# Ectonucleotide pyrophosphatase/phosphodiesterase C27A7.1 (enpp-1), Caenorhabditis elegans

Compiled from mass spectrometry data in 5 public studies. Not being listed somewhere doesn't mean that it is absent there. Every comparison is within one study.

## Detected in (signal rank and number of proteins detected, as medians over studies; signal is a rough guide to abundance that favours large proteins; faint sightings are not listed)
  whole body [rank 3300 of 5300 (4 studies, 3000 to 4400)]
  young adult [rank 3400 of 4900 (1 study)]
  L4 larva [rank 3800 of 6000 (1 study)]

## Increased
  whole adult Caenorhabditis elegans worms fed E. coli HT115 | adult day 12 vs adult day 2, both control RNAi | 1.5-fold (n=5)